== 5-nucleotidase, cytosolic II (NT5C2) in Equus caballus ==

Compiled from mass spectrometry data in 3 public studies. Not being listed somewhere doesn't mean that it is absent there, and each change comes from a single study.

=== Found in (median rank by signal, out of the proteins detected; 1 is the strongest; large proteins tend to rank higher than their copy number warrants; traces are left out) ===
• left atrium [rank 1400 of 3100 (3 studies, 890 to 2500)]
• right atrium [rank 1800 of 3900 (2 studies, 1400 to 2200)]
• left ventricle [rank 2300 of 3600 (2 studies, 1600 to 2900)]
• right ventricle [rank 2700 of 4600 (1 study)]